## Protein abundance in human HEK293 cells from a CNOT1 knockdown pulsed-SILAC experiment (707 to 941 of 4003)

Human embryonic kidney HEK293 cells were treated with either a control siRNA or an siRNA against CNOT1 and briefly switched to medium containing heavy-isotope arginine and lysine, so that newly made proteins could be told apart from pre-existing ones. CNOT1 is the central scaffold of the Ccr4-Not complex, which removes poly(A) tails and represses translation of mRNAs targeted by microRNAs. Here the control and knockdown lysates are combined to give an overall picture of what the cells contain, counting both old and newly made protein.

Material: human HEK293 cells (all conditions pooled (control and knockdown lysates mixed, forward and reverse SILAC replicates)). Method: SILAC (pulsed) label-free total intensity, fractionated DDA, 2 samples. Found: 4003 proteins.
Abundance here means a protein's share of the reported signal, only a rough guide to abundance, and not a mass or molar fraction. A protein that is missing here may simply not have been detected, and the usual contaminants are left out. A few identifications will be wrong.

| rank | symbol | accession | description | abundance (%) |
| --- | --- | --- | --- | --- |
| 707 | RBBP6 | Q7Z6E9 | E3 ubiquitin-protein ligase RBBP6 | 0.026 |
| 708 | DHX15 | O43143 | ATP-dependent RNA helicase DHX15 | 0.026 |
| 709 | RTN4 | Q9NQC3 | Reticulon-4 | 0.026 |
| 710 | SORD | Q00796 | Sorbitol dehydrogenase | 0.026 |
| 711 | SCP2 | P22307 | Sterol carrier protein 2 | 0.026 |
| 712 | DDX46 | Q7L014 | Probable ATP-dependent RNA helicase DDX46 | 0.026 |
| 713 | C9orf78 | Q9NZ63 | Splicing factor C9orf78 | 0.026 |
| 714 | PPP1R2B/PPP1R2 | Q6NXS1 | Protein phosphatase inhibitor 2 family member B | 0.026 |
| 715 | EPS15L1 | Q9UBC2 | Epidermal growth factor receptor substrate 15-like 1 | 0.026 |
| 716 | GTF2F2 | P13984 | General transcription factor IIF subunit 2 | 0.026 |
| 717 | ANXA7 | P20073 | Annexin A7 | 0.026 |
| 718 | RRM1 | P23921 | Ribonucleoside-diphosphate reductase large subunit | 0.026 |
| 719 | TJP1 | Q07157 | Tight junction protein 1 | 0.026 |
| 720 | PRPF3 | O43395 | U4/U6 small nuclear ribonucleoprotein Prp3 | 0.026 |
| 721 | HSDL2 | Q6YN16 | Hydroxysteroid dehydrogenase-like protein 2 | 0.026 |
| 722 | ZC3H4 | Q9UPT8 | Zinc finger CCCH domain-containing protein 4 | 0.026 |
| 723 | TRMT112 | Q9UI30 | Multifunctional methyltransferase subunit TRM112-like protein | 0.026 |
| 724 | BRD2 | P25440 | Bromodomain-containing protein 2 | 0.026 |
| 725 | SYMPK | Q92797 | Symplekin | 0.026 |
| 726 | GRB2 | P62993 | Growth factor receptor-bound protein 2 | 0.026 |
| 727 | PNMA8A | Q86V59 | Paraneoplastic antigen-like protein 8A | 0.025 |
| 728 | SAP30BP | Q9UHR5 | SAP30-binding protein | 0.025 |
| 729 | PSMA5 | P28066 | Proteasome subunit alpha type-5 | 0.025 |
| 730 | GPATCH4 | Q5T3I0 | G patch domain-containing protein 4 | 0.025 |
| 731 | RBM4/RBM4B | Q9BWF3 | RNA-binding protein 4 | 0.025 |
| 732 | ARPC4 | P59998 | Actin-related protein 2/3 complex subunit 4 | 0.025 |
| 733 | FAM136A | Q96C01 | Protein FAM136A | 0.025 |
| 734 | SNX5 | Q9Y5X3 | Sorting nexin-5 | 0.025 |
| 735 | MRPL15 | Q9P015 | Large ribosomal subunit protein uL15m | 0.025 |
| 736 | SF3B4 | Q15427 | Splicing factor 3B subunit 4 | 0.025 |
| 737 | CARHSP1 | Q9Y2V2 | Calcium-regulated heat-stable protein 1 | 0.025 |
| 738 | UBE2V1 | Q13404 | Ubiquitin-conjugating enzyme E2 variant 1 | 0.025 |
| 739 | WBP11 | Q9Y2W2 | WW domain-binding protein 11 | 0.025 |
| 740 | SNX2 | O60749 | Sorting nexin-2 | 0.025 |
| 741 | CHMP1A | Q9HD42 | Charged multivesicular body protein 1a | 0.025 |
| 742 | ENY2 | Q9NPA8 | Transcription and mRNA export factor ENY2 | 0.025 |
| 743 | ATP2A2 | P16615 | Sarcoplasmic/endoplasmic reticulum calcium ATPase 2 | 0.025 |
| 744 | UBA6 | A0AVT1 | Ubiquitin-like modifier-activating enzyme 6 | 0.025 |
| 745 | LRPAP1 | P30533 | Alpha-2-macroglobulin receptor-associated protein | 0.025 |
| 746 | FXR1 | P51114 | RNA-binding protein FXR1 | 0.025 |
| 747 | SNCA | P37840 | Alpha-synuclein | 0.025 |
| 748 | PGM3 | O95394 | Phosphoacetylglucosamine mutase | 0.024 |
| 749 | BASP1 | P80723 | Brain acid soluble protein 1 | 0.024 |
| 750 | FHL1 | Q13642 | Four and a half LIM domains protein 1 | 0.024 |
| 751 | QKI | Q96PU8 | KH domain-containing RNA-binding protein QKI | 0.024 |
| 752 | ZYX | Q15942 | Zyxin | 0.024 |
| 753 | ZNF207 | O43670 | BUB3-interacting and GLEBS motif-containing protein ZNF207 | 0.024 |
| 754 | PSMD13 | Q9UNM6 | 26S proteasome non-ATPase regulatory subunit 13 | 0.024 |
| 755 | NENF | Q9UMX5 | Neudesin | 0.024 |
| 756 | EIF3H | O15372 | Eukaryotic translation initiation factor 3 subunit H | 0.024 |
| 757 | SMARCE1 | Q969G3 | SWI/SNF-related matrix-associated actin-dependent regulator of chromatin subfamily E member 1 | 0.024 |
| 758 | UQCRH/UQCRHL | P07919 | Cytochrome b-c1 complex subunit 6, mitochondrial | 0.024 |
| 759 | HNRNPF | P52597 | Heterogeneous nuclear ribonucleoprotein F | 0.024 |
| 760 | TCERG1 | O14776 | Transcription elongation regulator 1 | 0.024 |
| 761 | RAB5C | P51148 | Ras-related protein Rab-5C | 0.024 |
| 762 | RPL36 | Q9Y3U8 | Large ribosomal subunit protein eL36 | 0.024 |
| 763 | LSM5 | Q9Y4Y9 | U6 snRNA-associated Sm-like protein LSm5 | 0.024 |
| 764 | NOP2 | P46087 | 28S rRNA (cytosine(4447)-C(5))-methyltransferase | 0.024 |
| 765 | ZC3H14 | Q6PJT7 | Zinc finger CCCH domain-containing protein 14 | 0.024 |
| 766 | NFXL1 | Q6ZNB6 | NF-X1-type zinc finger protein NFXL1 | 0.024 |
| 767 | LBR | Q14739 | Delta(14)-sterol reductase LBR | 0.024 |
| 768 | ZNF598 | Q86UK7 | E3 ubiquitin-protein ligase ZNF598 | 0.024 |
| 769 | NAPA | P54920 | Alpha-soluble NSF attachment protein | 0.023 |
| 770 | DSTN | P60981 | Destrin | 0.023 |
| 771 | RTN1 | Q16799 | Reticulon-1 | 0.023 |
| 772 | RNF214 | Q8ND24 | RING finger protein 214 | 0.023 |
| 773 | CBX5 | P45973 | Chromobox protein homolog 5 | 0.023 |
| 774 | RPL23 | P62829 | Large ribosomal subunit protein uL14 | 0.023 |
| 775 | CAST | P20810 | Calpastatin | 0.023 |
| 776 | CLASP2 | O75122 | CLIP-associating protein 2 | 0.023 |
| 777 | SEC62 | Q99442 | Translocation protein SEC62 | 0.023 |
| 778 | CCNB1 | P14635 | G2/mitotic-specific cyclin-B1 | 0.023 |
| 779 | ZFR | Q96KR1 | Zinc finger RNA-binding protein | 0.023 |
| 780 | CCAR2 | Q8N163 | Cell cycle and apoptosis regulator protein 2 | 0.023 |
| 781 | FAM98A | Q8NCA5 | Protein FAM98A | 0.023 |
| 782 | TMED9 | Q9BVK6 | Transmembrane emp24 domain-containing protein 9 | 0.023 |
| 783 | CBR1 | P16152 | Carbonyl reductase [NADPH] 1 | 0.023 |
| 784 | NAA10 | P41227 | N-alpha-acetyltransferase 10 | 0.023 |
| 785 | MTHFD2 | P13995 | Bifunctional methylenetetrahydrofolate dehydrogenase/cyclohydrolase, mitochondrial | 0.023 |
| 786 | BAG6 | P46379 | Large proline-rich protein BAG6 | 0.023 |
| 787 | NAA15 | Q9BXJ9 | N-alpha-acetyltransferase 15, NatA auxiliary subunit | 0.023 |
| 788 | RIF1 | Q5UIP0 | Telomere-associated protein RIF1 | 0.023 |
| 789 | NDUFS6 | O75380 | NADH dehydrogenase [ubiquinone] iron-sulfur protein 6, mitochondrial | 0.023 |
| 790 | PNPO | Q9NVS9 | Pyridoxine-5'-phosphate oxidase | 0.023 |
| 791 | MKI67 | P46013 | Proliferation marker protein Ki-67 | 0.023 |
| 792 | EIF3E | P60228 | Eukaryotic translation initiation factor 3 subunit E | 0.022 |
| 793 | LEMD3 | Q9Y2U8 | Inner nuclear membrane protein Man1 | 0.022 |
| 794 | HBS1L | Q9Y450 | HBS1-like protein | 0.022 |
| 795 | PSMG1 | O95456 | Proteasome assembly chaperone 1 | 0.022 |
| 796 | RRP1B | Q14684 | Ribosomal RNA processing protein 1 homolog B | 0.022 |
| 797 | TMEM109 | Q9BVC6 | Voltage-gated monoatomic cation channel TMEM109 | 0.022 |
| 798 | EIF3F | O00303 | Eukaryotic translation initiation factor 3 subunit F | 0.022 |
| 799 | CHMP2B | Q9UQN3 | Charged multivesicular body protein 2b | 0.022 |
| 800 | ATP2B4 | P23634 | Plasma membrane calcium-transporting ATPase 4 | 0.022 |
| 801 | UGP2 | Q16851 | UTP--glucose-1-phosphate uridylyltransferase | 0.022 |
| 802 | LMNA | P02545 | Prelamin-A/C | 0.022 |
| 803 | TIPRL | O75663 | TIP41-like protein | 0.022 |
| 804 | ATP5F1E/ATP5F1EP2 | P56381 | ATP synthase F(1) complex subunit epsilon, mitochondrial | 0.022 |
| 805 | SEC63 | Q9UGP8 | Translocation protein SEC63 homolog | 0.022 |
| 806 | NOSIP | Q9Y314 | Nitric oxide synthase-interacting protein | 0.022 |
| 807 | PHRF1 | Q9P1Y6 | PHD and RING finger domain-containing protein 1 | 0.022 |
| 808 | DUS3L | Q96G46 | tRNA-dihydrouridine(47) synthase [NAD(P)(+)]-like | 0.022 |
| 809 | DYNC1LI2 | O43237 | Cytoplasmic dynein 1 light intermediate chain 2 | 0.022 |
| 810 | DDX42 | Q86XP3 | ATP-dependent RNA helicase DDX42 | 0.022 |
| 811 | POP7 | O75817 | Ribonuclease P protein subunit p20 | 0.022 |
| 812 | BOD1L1 | Q8NFC6 | Biorientation of chromosomes in cell division protein 1-like 1 | 0.022 |
| 813 | NDUFS4 | O43181 | NADH dehydrogenase [ubiquinone] iron-sulfur protein 4, mitochondrial | 0.022 |
| 814 | RBBP7 | Q16576 | Histone-binding protein RBBP7 | 0.022 |
| 815 | FARSA | Q9Y285 | Phenylalanine--tRNA ligase alpha subunit | 0.022 |
| 816 | NOMO2/NOMO1/NOMO3 | Q5JPE7 | BOS complex subunit NOMO2 | 0.022 |
| 817 | TAF15 | Q92804 | TATA-binding protein-associated factor 2N | 0.022 |
| 818 | DNAAF5 | Q86Y56 | Dynein axonemal assembly factor 5 | 0.022 |
| 819 | KIF11 | P52732 | Kinesin-like protein KIF11 | 0.022 |
| 820 | UPF1 | Q92900 | Regulator of nonsense transcripts 1 | 0.022 |
| 821 | CNDP2 | Q96KP4 | Cytosolic non-specific dipeptidase | 0.022 |
| 822 | TIMM50 | Q3ZCQ8 | Mitochondrial import inner membrane translocase subunit TIM50 | 0.022 |
| 823 | SNX12 | Q9UMY4 | Sorting nexin-12 | 0.022 |
| 824 | RFC4 | P35249 | Replication factor C subunit 4 | 0.022 |
| 825 | DRG1 | Q9Y295 | Developmentally-regulated GTP-binding protein 1 | 0.022 |
| 826 | LAP3 | P28838 | Cytosol aminopeptidase | 0.022 |
| 827 | THUMPD1 | Q9NXG2 | THUMP domain-containing protein 1 | 0.022 |
| 828 | XRN2 | Q9H0D6 | 5'-3' exoribonuclease 2 | 0.022 |
| 829 | LSM12 | Q3MHD2 | Protein LSM12 | 0.021 |
| 830 | PSMD8 | P48556 | 26S proteasome non-ATPase regulatory subunit 8 | 0.021 |
| 831 | CCDC47 | Q96A33 | PAT complex subunit CCDC47 | 0.021 |
| 832 | RO60 | P10155 | RNA-binding protein RO60 | 0.021 |
| 833 | PPA2 | Q9H2U2 | Inorganic pyrophosphatase 2, mitochondrial | 0.021 |
| 834 | DLAT | P10515 | Dihydrolipoyllysine-residue acetyltransferase component of pyruvate dehydrogenase complex, mitochondrial | 0.021 |
| 835 | RPRD1B | Q9NQG5 | Regulation of nuclear pre-mRNA domain-containing protein 1B | 0.021 |
| 836 | PEA15 | Q15121 | Astrocytic phosphoprotein PEA-15 | 0.021 |
| 837 | UBE2K | P61086 | Ubiquitin-conjugating enzyme E2 K | 0.021 |
| 838 | STX7 | O15400 | Syntaxin-7 | 0.021 |
| 839 | RPL26 | P61254 | Large ribosomal subunit protein uL24 | 0.021 |
| 840 | ATP5F1D | P30049 | ATP synthase F(1) complex subunit delta, mitochondrial | 0.021 |
| 841 | B2M | P61769 | Beta-2-microglobulin | 0.021 |
| 842 | TXNDC12 | O95881 | Thioredoxin domain-containing protein 12 | 0.021 |
| 843 | PLS1 | Q14651 | Plastin-1 | 0.021 |
| 844 | PPP2R2A | P63151 | Serine/threonine-protein phosphatase 2A 55 kDa regulatory subunit B alpha isoform | 0.021 |
| 845 | GLUL | P15104 | Glutamine synthetase | 0.021 |
| 846 | QARS1 | P47897 | Glutamine--tRNA ligase | 0.021 |
| 847 | PSMD4 | P55036 | 26S proteasome non-ATPase regulatory subunit 4 | 0.021 |
| 848 | NUTF2 | P61970 | Nuclear transport factor 2 | 0.021 |
| 849 | PPP4C | P60510 | Serine/threonine-protein phosphatase 4 catalytic subunit | 0.021 |
| 850 | DENR | O43583 | Density-regulated protein | 0.021 |
| 851 | CERS2 | Q96G23 | Ceramide synthase 2 | 0.021 |
| 852 | MESD | Q14696 | LRP chaperone MESD | 0.021 |
| 853 | TMX1 | Q9H3N1 | Thioredoxin-related transmembrane protein 1 | 0.021 |
| 854 | UBXN1 | Q04323 | UBX domain-containing protein 1 | 0.021 |
| 855 | NDUFA2 | O43678 | NADH dehydrogenase [ubiquinone] 1 alpha subcomplex subunit 2 | 0.021 |
| 856 | CEP170 | Q5SW79 | Centrosomal protein of 170 kDa | 0.021 |
| 857 | SNRPD1 | P62314 | Small nuclear ribonucleoprotein Sm D1 | 0.021 |
| 858 | CD2AP | Q9Y5K6 | CD2-associated protein | 0.021 |
| 859 | CHMP5 | Q9NZZ3 | Charged multivesicular body protein 5 | 0.021 |
| 860 | DLST | P36957 | Dihydrolipoyllysine-residue succinyltransferase component of 2-oxoglutarate dehydrogenase complex, mitochondrial | 0.021 |
| 861 | CAT | P04040 | Catalase | 0.02 |
| 862 | TRIP6 | Q15654 | Thyroid receptor-interacting protein 6 | 0.02 |
| 863 | ZC3H18 | Q86VM9 | Zinc finger CCCH domain-containing protein 18 | 0.02 |
| 864 | COPS4 | Q9BT78 | COP9 signalosome complex subunit 4 | 0.02 |
| 865 | MACF1 | Q9UPN3 | Microtubule-actin cross-linking factor 1, isoforms 1/2/3/4/5 | 0.02 |
| 866 | SERPINH1 | P50454 | Serpin H1 | 0.02 |
| 867 | COPS7B | Q9H9Q2 | COP9 signalosome complex subunit 7b | 0.02 |
| 868 | SLC30A1 | Q9Y6M5 | Proton-coupled zinc antiporter SLC30A1 | 0.02 |
| 869 | SNRNP40 | Q96DI7 | U5 small nuclear ribonucleoprotein 40 kDa protein | 0.02 |
| 870 | TIMM44 | O43615 | Mitochondrial import inner membrane translocase subunit TIM44 | 0.02 |
| 871 | U2SURP | O15042 | U2 snRNP-associated SURP motif-containing protein | 0.02 |
| 872 | RHOB | P62745 | Rho-related GTP-binding protein RhoB | 0.02 |
| 873 | EIF5 | P55010 | Eukaryotic translation initiation factor 5 | 0.02 |
| 874 | SEPTIN8 | Q92599 | Septin-8 | 0.02 |
| 875 | SNAP29 | O95721 | Synaptosomal-associated protein 29 | 0.02 |
| 876 | CCDC43 | Q96MW1 | Coiled-coil domain-containing protein 43 | 0.02 |
| 877 | MRPS23 | Q9Y3D9 | Small ribosomal subunit protein mS23 | 0.02 |
| 878 | SCAF8 | Q9UPN6 | SR-related and CTD-associated factor 8 | 0.02 |
| 879 | NPTN | Q9Y639 | Neuroplastin | 0.02 |
| 880 | GNB1 | P62873 | Guanine nucleotide-binding protein G(I)/G(S)/G(T) subunit beta-1 | 0.02 |
| 881 | LSM6 | P62312 | U6 snRNA-associated Sm-like protein LSm6 | 0.02 |
| 882 | ATP5ME | P56385 | ATP synthase F(0) complex subunit e, mitochondrial | 0.02 |
| 883 | CLIC4 | Q9Y696 | Chloride intracellular channel protein 4 | 0.02 |
| 884 | CNN3 | Q15417 | Calponin-3 | 0.02 |
| 885 | KPNA3 | O00505 | Importin subunit alpha-4 | 0.02 |
| 886 | HDGFL2 | Q7Z4V5 | Hepatoma-derived growth factor-related protein 2 | 0.02 |
| 887 | NDUFA8 | P51970 | NADH dehydrogenase [ubiquinone] 1 alpha subcomplex subunit 8 | 0.02 |
| 888 | BPTF | Q12830 | Nucleosome-remodeling factor subunit BPTF | 0.02 |
| 889 | ENSA | O43768 | Alpha-endosulfine | 0.02 |
| 890 | SGTA | O43765 | Small glutamine-rich tetratricopeptide repeat-containing protein alpha | 0.02 |
| 891 | GLRX3 | O76003 | Glutaredoxin-3 | 0.02 |
| 892 | OSBPL11 | Q9BXB4 | Oxysterol-binding protein-related protein 11 | 0.02 |
| 893 | POP1 | Q99575 | Ribonucleases P/MRP protein subunit POP1 | 0.02 |
| 894 | SUPV3L1 | Q8IYB8 | ATP-dependent RNA helicase SUPV3L1, mitochondrial | 0.02 |
| 895 | RAB10 | P61026 | Ras-related protein Rab-10 | 0.02 |
| 896 | NEFL | P07196 | Neurofilament light polypeptide | 0.02 |
| 897 | AGFG1 | P52594 | Arf-GAP domain and FG repeat-containing protein 1 | 0.02 |
| 898 | CTNNA1 | P35221 | Catenin alpha-1 | 0.02 |
| 899 | RACK1 | P63244 | Small ribosomal subunit protein RACK1 | 0.02 |
| 900 | GTF3C5 | Q9Y5Q8 | General transcription factor 3C polypeptide 5 | 0.02 |
| 901 | LIN7C | Q9NUP9 | Protein lin-7 homolog C | 0.02 |
| 902 | SPART | Q8N0X7 | Spartin | 0.02 |
| 903 | GOLIM4 | O00461 | Golgi integral membrane protein 4 | 0.02 |
| 904 | NDUFAF4 | Q9P032 | NADH dehydrogenase [ubiquinone] 1 alpha subcomplex assembly factor 4 | 0.02 |
| 905 | RAVER1 | Q8IY67 | Ribonucleoprotein PTB-binding 1 | 0.02 |
| 906 | NDUFA7 | O95182 | NADH dehydrogenase [ubiquinone] 1 alpha subcomplex subunit 7 | 0.02 |
| 907 | CCDC6 | Q16204 | Coiled-coil domain-containing protein 6 | 0.02 |
| 908 | CSE1L | P55060 | Exportin-2 | 0.019 |
| 909 | ATP5PD | O75947 | ATP synthase peripheral stalk subunit d, mitochondrial | 0.019 |
| 910 | DDI2 | Q5TDH0 | Protein DDI1 homolog 2 | 0.019 |
| 911 | RDX | P35241 | Radixin | 0.019 |
| 912 | USP7 | Q93009 | Ubiquitin carboxyl-terminal hydrolase 7 | 0.019 |
| 913 | RPL38 | P63173 | Large ribosomal subunit protein eL38 | 0.019 |
| 914 | GCN1 | Q92616 | Stalled ribosome sensor GCN1 | 0.019 |
| 915 | KDM3B | Q7LBC6 | Lysine-specific demethylase 3B | 0.019 |
| 916 | NOP16 | Q9Y3C1 | Nucleolar protein 16 | 0.019 |
| 917 | KIF15 | Q9NS87 | Kinesin-like protein KIF15 | 0.019 |
| 918 | SNRPG/SNRPGP15 | P62308 | Small nuclear ribonucleoprotein G | 0.019 |
| 919 | WARS1 | P23381 | Tryptophan--tRNA ligase, cytoplasmic | 0.019 |
| 920 | NUBP1 | P53384 | Cytosolic Fe-S cluster assembly factor NUBP1 | 0.019 |
| 921 | CPSF7 | Q8N684 | Cleavage and polyadenylation specificity factor subunit 7 | 0.019 |
| 922 | EXOSC10 | Q01780 | Exosome complex component 10 | 0.019 |
| 923 | DCXR | Q7Z4W1 | L-xylulose reductase | 0.019 |
| 924 | ATP6V1C1 | P21283 | V-type proton ATPase subunit C 1 | 0.019 |
| 925 | MYBBP1A | Q9BQG0 | Myb-binding protein 1A | 0.019 |
| 926 | NAE1 | Q13564 | NEDD8-activating enzyme E1 regulatory subunit | 0.019 |
| 927 | NDRG1 | Q92597 | Protein NDRG1 | 0.019 |
| 928 | ADD1 | P35611 | Alpha-adducin | 0.018 |
| 929 | CUX1 | P39880 | Homeobox protein cut-like 1 | 0.018 |
| 930 | SEC22B | O75396 | Vesicle-trafficking protein SEC22b | 0.018 |
| 931 | TMA7 | Q9Y2S6 | Translation machinery-associated protein 7 | 0.018 |
| 932 | GOLM1 | Q8NBJ4 | Golgi membrane protein 1 | 0.018 |
| 933 | SEC61B | P60468 | Protein transport protein Sec61 subunit beta | 0.018 |
| 934 | RAB8A | P61006 | Ras-related protein Rab-8A | 0.018 |
| 935 | LSM2 | Q9Y333 | U6 snRNA-associated Sm-like protein LSm2 | 0.018 |
| 936 | TRAP1 | Q12931 | Heat shock protein 75 kDa, mitochondrial | 0.018 |
| 937 | PPP1R12A | O14974 | Protein phosphatase 1 regulatory subunit 12A | 0.018 |
| 938 | CCDC50 | Q8IVM0 | Coiled-coil domain-containing protein 50 | 0.018 |
| 939 | MRPL11 | Q9Y3B7 | Large ribosomal subunit protein uL11m | 0.018 |
| 940 | C1orf52 | Q8N6N3 | UPF0690 protein C1orf52 | 0.018 |
| 941 | MT1X/MT1G/MT2A/… | P80297 | Metallothionein-1X | 0.018 |